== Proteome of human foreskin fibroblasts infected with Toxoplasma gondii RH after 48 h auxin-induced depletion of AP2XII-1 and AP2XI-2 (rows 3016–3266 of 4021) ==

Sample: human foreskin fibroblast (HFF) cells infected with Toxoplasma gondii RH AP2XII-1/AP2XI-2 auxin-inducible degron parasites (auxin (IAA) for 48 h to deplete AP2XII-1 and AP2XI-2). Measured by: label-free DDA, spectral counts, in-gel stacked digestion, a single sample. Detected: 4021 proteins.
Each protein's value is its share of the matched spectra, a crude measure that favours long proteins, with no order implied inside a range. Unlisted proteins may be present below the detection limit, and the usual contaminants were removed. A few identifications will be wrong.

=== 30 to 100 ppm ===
ATP-binding cassette sub-family F member 3 (ABCF3) from Homo sapiens; Short/branched chain specific acyl-CoA dehydrogenase, mitochondrial (ACADSB) from Homo sapiens; Double-stranded RNA-specific adenosine deaminase (ADAR) from Homo sapiens; Aldo-keto reductase family 1 member B1 (AKR1B1) from Homo sapiens; Aflatoxin B1 aldehyde reductase member 2 (AKR7A2) from Homo sapiens; Aldehyde dehydrogenase family 3 member A2 (ALDH3A2) from Homo sapiens; Alpha-amylase 1A (AMY1A) from Homo sapiens; Annexin A3 (ANXA3) from Homo sapiens; ATP synthase F(0) complex subunit e, mitochondrial (ATP5ME) from Homo sapiens; Renin receptor (ATP6AP2) from Homo sapiens; V-type proton ATPase subunit C 1 (ATP6V1C1) from Homo sapiens; Branched-chain-amino-acid aminotransferase, mitochondrial (BCAT2) from Homo sapiens; Flavin reductase (NADPH) (BLVRB) from Homo sapiens; Glycosyl transferase (BN1205_010110) from Toxoplasma gondii; SAG-related sequence SRS16A (BN1205_011380) from Toxoplasma gondii; SRS15A (BN1205_011408) from Toxoplasma gondii; Cell cycle control protein, putative (BN1205_011470) from Toxoplasma gondii; N-acyl-phosphatidylethanolamine-hydrolyzing phospholipase D family protein (BN1205_011540) from Toxoplasma gondii; Derlin (BN1205_013580) from Toxoplasma gondii; Putative transmembrane protein (BN1205_015760) from Toxoplasma gondii; GPI mannosyltransferase 2 (BN1205_017520) from Toxoplasma gondii; Arginyl-tRNA synthetase (BN1205_017970) from Toxoplasma gondii; DEAD-box RNA helicase-like protein or U3 small nucleolar RNA-associated protein 25 (BN1205_018240) from Toxoplasma gondii; Uncharacterized protein (BN1205_018820) from Toxoplasma gondii; mRNA (guanine-N(7))-methyltransferase (BN1205_020250) from Toxoplasma gondii; Nucleoredoxin (BN1205_023230) from Toxoplasma gondii; DEP domain-containing protein (BN1205_028540) from Toxoplasma gondii; MIC2-associated protein M2AP (BN1205_030950) from Toxoplasma gondii.
Dihydrolipoamide acyltransferase, putative (BN1205_033060) from Toxoplasma gondii; Serine/threonine-protein phosphatase (BN1205_033550) from Toxoplasma gondii; Malic enzyme (BN1205_033670) from Toxoplasma gondii; U6 snRNA-associated Sm family protein (BN1205_033770) from Toxoplasma gondii; Lanthionine synthetase C family protein (BN1205_034575) from Toxoplasma gondii; Uncharacterized protein (BN1205_039140) from Toxoplasma gondii; Family UPF0139 protein (BN1205_039350) from Toxoplasma gondii; DnaJ C terminal region domain-containing protein (BN1205_040530) from Toxoplasma gondii; non-specific serine/threonine protein kinase (BN1205_041270) from Toxoplasma gondii; Uncharacterized protein (BN1205_041310) from Toxoplasma gondii; SNARE domain-containing protein (BN1205_045160) from Toxoplasma gondii; Uncharacterized protein (BN1205_045640) from Toxoplasma gondii; Putative transmembrane protein (BN1205_050940) from Toxoplasma gondii; Mog1 protein, putative (BN1205_052700) from Toxoplasma gondii; Stress responsive a/b barrel domain-containing protein (BN1205_053260) from Toxoplasma gondii; Putative histone lysine methyltransferase, SET (BN1205_055340) from Toxoplasma gondii; Uncharacterized protein (BN1205_055370) from Toxoplasma gondii; RNA recognition motif-containing protein (BN1205_057470) from Toxoplasma gondii; Transmembrane protein (BN1205_057840) from Toxoplasma gondii; Ser/Thr phosphatase family protein (BN1205_058110) from Toxoplasma gondii; Mannosyltransferase (BN1205_058790) from Toxoplasma gondii; sphingolipid 4-desaturase (BN1205_060040) from Toxoplasma gondii; Putative replication factor C subunit 2 (BN1205_060100) from Toxoplasma gondii; Cwfj family protein (BN1205_062030) from Toxoplasma gondii; Abhydrolase domain-containing protein FAM108A (BN1205_063970) from Toxoplasma gondii; Adhesion regulating molecule, putative (BN1205_064860) from Toxoplasma gondii; Pseudouridylate synthase, related (BN1205_064960) from Toxoplasma gondii; Proteasome activator pa28 beta subunit protein (BN1205_065100) from Toxoplasma gondii.
Putative transmembrane protein (BN1205_065110) from Toxoplasma gondii; Splicing factor 3B subunit 4 (BN1205_065460) from Toxoplasma gondii; Putative clumping factor B (BN1205_066840) from Toxoplasma gondii; Putative transmembrane protein (BN1205_067640) from Toxoplasma gondii; Translin family protein (BN1205_067765) from Toxoplasma gondii; Putative splicing factor 3A subunit 2 (BN1205_068780) from Toxoplasma gondii; Vacuolar (H )-ATPase G subunit domain-containing protein (BN1205_068980) from Toxoplasma gondii; poly(A)-specific ribonuclease (BN1205_074125) from Toxoplasma gondii; Uncharacterized protein (BN1205_074460) from Toxoplasma gondii; Putative transmembrane protein (BN1205_075400) from Toxoplasma gondii; Pre-RNA processing PIH1/Nop17 protein (BN1205_076800) from Toxoplasma gondii; Pre-mRNA-splicing factor 38 (BN1205_080535) from Toxoplasma gondii; Glutaredoxin domain-containing protein (BN1205_080820) from Toxoplasma gondii; UBX domain-containing protein (BN1205_082110) from Toxoplasma gondii; Nuclear NF-kB activating protein, putative (BN1205_082120) from Toxoplasma gondii; Casein kinase I (BN1205_083180) from Toxoplasma gondii; Pep3/Vps18/deep orange family protein (BN1205_083490) from Toxoplasma gondii; PITH domain-containing protein 1 (BN1205_083880) from Toxoplasma gondii; Phosphatidylethanolamine-binding protein (BN1205_083915) from Toxoplasma gondii; Putative small ubiquitin family modifier (BN1205_086440) from Toxoplasma gondii; Uncharacterized protein (BN1205_086480) from Toxoplasma gondii; DIX domain-containing protein (BN1205_087420) from Toxoplasma gondii; tRNA (adenine(58)-N(1))-methyltransferase non-catalytic subunit TRM6 (BN1205_088530) from Toxoplasma gondii; nicotinamidase (BN1205_088760) from Toxoplasma gondii; Uncharacterized protein (BN1205_090790) from Toxoplasma gondii; Putative transmembrane protein (BN1205_091980) from Toxoplasma gondii; GDP-mannose 4,6-dehydratase (BN1205_092580) from Toxoplasma gondii; Uncharacterized protein (BN1205_092960) from Toxoplasma gondii.
Uncharacterized protein (BN1205_101350) from Toxoplasma gondii; Uncharacterized protein (BN1205_101570) from Toxoplasma gondii; Uncharacterized protein (BN1205_102660) from Toxoplasma gondii; peptidylprolyl isomerase (BN1205_103280) from Toxoplasma gondii; Trafficking protein particle complex subunit (BN1205_105050) from Toxoplasma gondii; Sodium/hydrogen exchanger NHE2 (BN1205_105200) from Toxoplasma gondii; Nucleolar GTP-binding protein 2 (BN1205_107170) from Toxoplasma gondii; Formin binding protein, putative (BN1205_107680) from Toxoplasma gondii; DnaJ domain-containing protein (BN1205_108850) from Toxoplasma gondii; Golgi-resident adenosine 3',5'-bisphosphate 3'-phosphatase (BPNT2) from Homo sapiens; Splicing factor Cactin (CACTIN) from Toxoplasma gondii; Probable cysteine--tRNA ligase, mitochondrial (CARS2) from Homo sapiens; Caveolin-2 (CAV2) from Homo sapiens; CD9 antigen (CD9) from Homo sapiens; Ceramide synthase 2 (CERS2) from Homo sapiens; CXADR-like membrane protein (CLMP) from Homo sapiens; Collagen alpha-1(III) chain (COL3A1) from Homo sapiens; COP9 signalosome complex subunit 2 (COPS2) from Homo sapiens; Coactosin-like protein (COTL1) from Homo sapiens; Carnitine O-acetyltransferase (CRAT) from Homo sapiens; Protein CutA (CUTA) from Homo sapiens; Dynactin subunit 4 (DCTN4) from Homo sapiens; N(G),N(G)-dimethylarginine dimethylaminohydrolase 1 (DDAH1) from Homo sapiens; Probable ATP-dependent RNA helicase DDX46 (DDX46) from Homo sapiens; Probable ATP-dependent RNA helicase DDX47 (DDX47) from Homo sapiens; 7-dehydrocholesterol reductase (DHCR7) from Homo sapiens; Divergent protein kinase domain 2A (DIPK2A) from Homo sapiens; Dedicator of cytokinesis protein 5 (DOCK5) from Homo sapiens.
Dipeptidyl peptidase 2 (DPP7) from Homo sapiens; Cytoplasmic dynein 1 intermediate chain 2 (DYNC1I2) from Homo sapiens; 3-beta-hydroxysteroid-Delta(8),Delta(7)-isomerase (EBP) from Homo sapiens; Eukaryotic translation initiation factor 1 (EIF1) from Homo sapiens; Eukaryotic translation initiation factor 3 subunit K (EIF3K) from Homo sapiens; Enolase-phosphatase E1 (ENOPH1) from Homo sapiens; Endoplasmic reticulum metallopeptidase 1 (ERMP1) from Homo sapiens; Exocyst complex component 1 (EXOC1) from Homo sapiens; Peptidyl-prolyl cis-trans isomerase FKBP1A (FKBP1A) from Homo sapiens; Peptidyl-prolyl cis-trans isomerase FKBP3 (FKBP3) from Homo sapiens; Ras GTPase-activating protein-binding protein 2 (G3BP2) from Homo sapiens; GDP-L-fucose synthase (GFUS) from Homo sapiens; Gap junction alpha-1 protein (GJA1) from Homo sapiens; Glycosyltransferase 8 domain-containing protein 2 (GLT8D2) from Homo sapiens; Guanine nucleotide-binding protein G(I)/G(S)/G(O) subunit gamma-12 (GNG12) from Homo sapiens; Golgin subfamily A member 2 (GOLGA2) from Homo sapiens; Golgin subfamily A member 3 (GOLGA3) from Homo sapiens; Golgi phosphoprotein 3 (GOLPH3) from Homo sapiens; G-rich sequence factor 1 (GRSF1) from Homo sapiens; Glycogen synthase kinase-3 beta (GSK3B) from Homo sapiens; Glutathione S-transferase Mu 2 (GSTM2) from Homo sapiens; Haloacid dehalogenase-like hydrolase domain-containing 5 (HDHD5) from Homo sapiens; Hydroxymethylglutaryl-CoA lyase, mitochondrial (HMGCL) from Homo sapiens; Heparan sulfate 2-O-sulfotransferase 1 (HS2ST1) from Homo sapiens; Interferon-induced protein with tetratricopeptide repeats 5 (IFIT5) from Homo sapiens; Integrin alpha-6 (ITGA6) from Homo sapiens; Isovaleryl-CoA dehydrogenase, mitochondrial (IVD) from Homo sapiens; Uncharacterized protein KIAA2013 (KIAA2013) from Homo sapiens.
Importin subunit alpha-5 (KPNA1) from Homo sapiens; Laminin subunit beta-2 (LAMB2) from Homo sapiens; Low-density lipoprotein receptor (LDLR) from Homo sapiens; LIM and senescent cell antigen-like-containing domain protein 1 (LIMS1) from Homo sapiens; Lysosomal acid lipase/cholesteryl ester hydrolase (LIPA) from Homo sapiens; Lysosomal alpha-mannosidase (MAN2B1) from Homo sapiens; Microtubule-associated protein 1A (MAP1A) from Homo sapiens; E3 ubiquitin-protein ligase MARCHF5 (MARCHF5) from Homo sapiens; Methionine aminopeptidase 2 (METAP2) from Homo sapiens; tRNA (guanine-N(7)-)-methyltransferase (METTL1) from Homo sapiens; Major facilitator superfamily domain-containing protein 10 (MFSD10) from Homo sapiens; 72 kDa type IV collagenase (MMP2) from Homo sapiens; MMS19 nucleotide excision repair protein homolog (MMS19) from Homo sapiens; Methylmalonyl-CoA mutase, mitochondrial (MMUT) from Homo sapiens; DBH-like monooxygenase protein 1 (MOXD1) from Homo sapiens; 3-mercaptopyruvate sulfurtransferase (MPST) from Homo sapiens; NADH-ubiquinone oxidoreductase chain 1 (MT-ND1) from Homo sapiens; Metastasis-associated protein MTA2 (MTA2) from Homo sapiens; Myotrophin (MTPN) from Homo sapiens; Metaxin-1 (MTX1) from Homo sapiens; Metaxin-2 (MTX2) from Homo sapiens; Matrix-remodeling-associated protein 5 (MXRA5) from Homo sapiens; Myeloid-derived growth factor (MYDGF) from Homo sapiens; Nuclear cap-binding protein subunit 1 (NCBP1) from Homo sapiens; NADH dehydrogenase [ubiquinone] 1 alpha subcomplex subunit 8 (NDUFA8) from Homo sapiens; NADH dehydrogenase [ubiquinone] 1 beta subcomplex subunit 10 (NDUFB10) from Homo sapiens; NIF3-like protein 1 (NIF3L1) from Homo sapiens; Nucleolar protein 56 (NOP56) from Homo sapiens.
NPC intracellular cholesterol transporter 2 (NPC2) from Homo sapiens; Nuclear receptor-binding protein (NRBP1) from Homo sapiens; Nuclear migration protein nudC (NUDC) from Homo sapiens; Nuclear pore complex protein Nup214 (NUP214) from Homo sapiens; OCIA domain-containing protein 1 (OCIAD1) from Homo sapiens; Platelet-activating factor acetylhydrolase IB subunit alpha2 (PAFAH1B2) from Homo sapiens; Palladin (PALLD) from Homo sapiens; Programmed cell death protein 6 (PDCD6) from Homo sapiens; PDZ and LIM domain protein 4 (PDLIM4) from Homo sapiens; Peflin (PEF1) from Homo sapiens; GPI-anchor transamidase (PIGK) from Homo sapiens; Cytosolic phospholipase A2 (PLA2G4A) from Homo sapiens; Protein PML (PML) from Homo sapiens; Serine/threonine-protein phosphatase 2A 55 kDa regulatory subunit B alpha isoform (PPP2R2A) from Homo sapiens; Palmitoyl-protein thioesterase 1 (PPT1) from Homo sapiens; Protein arginine N-methyltransferase 5 (PRMT5) from Homo sapiens; Paxillin (PXN) from Homo sapiens; DNA repair protein RAD50 (RAD50) from Homo sapiens; Probable arginine--tRNA ligase, mitochondrial (RARS2) from Homo sapiens; Ras GTPase-activating protein 1 (RASA1) from Homo sapiens; Ribonucleoprotein PTB-binding 1 (RAVER1) from Homo sapiens; RNA-binding protein 12 (RBM12) from Homo sapiens; All-trans-retinol 13,14-reductase (RETSAT) from Homo sapiens; Protein XRP2 (RP2) from Homo sapiens; Large ribosomal subunit protein uL5 (RPL11) from Homo sapiens; Ribosomal protein uL24-like (RPL26L1) from Homo sapiens; Large ribosomal subunit protein eL28 (RPL28) from Homo sapiens; Large ribosomal subunit protein P1 (RPLP1) from Homo sapiens.
Small ribosomal subunit protein eS25 (RPS25) from Homo sapiens; Small ribosomal subunit protein eS27 (RPS27) from Homo sapiens; Small ribosomal subunit protein eS4, Y isoform 1 (RPS4Y1) from Homo sapiens; Reticulon-3 (RTN3) from Homo sapiens; Serpin B8 (SERPINB8) from Homo sapiens; SH3 domain-binding glutamic acid-rich-like protein 3 (SH3BGRL3) from Homo sapiens; Monocarboxylate transporter 4 (SLC16A3) from Homo sapiens; Sodium-coupled neutral amino acid symporter 2 (SLC38A2) from Homo sapiens; Large neutral amino acids transporter small subunit 1 (SLC7A5) from Homo sapiens; SRA stem-loop-interacting RNA-binding protein, mitochondrial (SLIRP) from Homo sapiens; Structural maintenance of chromosomes protein 2 (SMC2) from Homo sapiens; U2 small nuclear ribonucleoprotein A' (SNRPA1) from Homo sapiens; Small nuclear ribonucleoprotein Sm D3 (SNRPD3) from Homo sapiens; Sorting nexin-6 (SNX6) from Homo sapiens; Signal peptidase complex subunit 3 (SPCS3) from Homo sapiens; Serine/arginine-rich splicing factor 10 (SRSF10) from Homo sapiens; Serine/arginine-rich splicing factor 2 (SRSF2) from Homo sapiens; Serine/arginine-rich splicing factor 3 (SRSF3) from Homo sapiens; Syntaxin-18 (STX18) from Homo sapiens; Syntaxin-binding protein 1 (STXBP1) from Homo sapiens; Switch-associated protein 70 (SWAP70) from Homo sapiens; Transforming growth factor beta-1-induced transcript 1 protein (TGFB1I1) from Homo sapiens; Transmembrane protein (TGVEG_202170) from Toxoplasma gondii; Diacylglycerol kinase (TGVEG_202460) from Toxoplasma gondii; GTP-binding family protein (TGVEG_208490) from Toxoplasma gondii; Ribosome recycling factor protein (TGVEG_216530) from Toxoplasma gondii; proteasome endopeptidase complex (TGVEG_223590) from Toxoplasma gondii; Phospholipid-transporting ATPase (TGVEG_224190) from Toxoplasma gondii.
Ser/Thr phosphatase family protein (TGVEG_226072) from Toxoplasma gondii; FHA domain-containing protein (TGVEG_235740) from Toxoplasma gondii; Rhoptry kinase family protein ROP19A (TGVEG_242240) from Toxoplasma gondii; Uncharacterized protein (TGVEG_253350) from Toxoplasma gondii; Ribosomal protein L46 (TGVEG_278220) from Toxoplasma gondii; RAP domain-containing protein (TGVEG_320592) from Toxoplasma gondii; SAG-related sequence protein SRS48E (TGVEG_442520) from Toxoplasma gondii; Nucleolysin TIAR (TIAL1) from Homo sapiens; Mitochondrial import inner membrane translocase subunit TIM50 (TIMM50) from Homo sapiens; Tight junction protein 1 (TJP1) from Homo sapiens; Transmembrane 9 superfamily member 1 (TM9SF1) from Homo sapiens; Transmembrane protein 33 (TMEM33) from Homo sapiens; Transmembrane protein 87B (TMEM87B) from Homo sapiens; Tumor necrosis factor alpha-induced protein 2 (TNFAIP2) from Homo sapiens; Transformer-2 protein homolog beta (TRA2B) from Homo sapiens; tRNA methyltransferase 10 homolog C (TRMT10C) from Homo sapiens; Thioredoxin domain-containing protein 12 (TXNDC12) from Homo sapiens; Thioredoxin domain-containing protein 17 (TXNDC17) from Homo sapiens; UDP-N-acetylhexosamine pyrophosphorylase-like protein 1 (UAP1L1) from Homo sapiens; Ubiquitin-conjugating enzyme E2 D2 (UBE2D2) from Homo sapiens; Ubiquitin recognition factor in ER-associated degradation protein 1 (UFD1) from Homo sapiens; Prefoldin subunit 3 (VBP1) from Homo sapiens; Vacuolar protein sorting-associated protein 18 homolog (VPS18) from Homo sapiens; VPS35 endosomal protein-sorting factor-like (VPS35L) from Homo sapiens; WASH complex subunit 5 (WASHC5) from Homo sapiens; WD repeat-containing protein 18 (WDR18) from Homo sapiens; Synaptobrevin homolog YKT6 (YKT6) from Homo sapiens.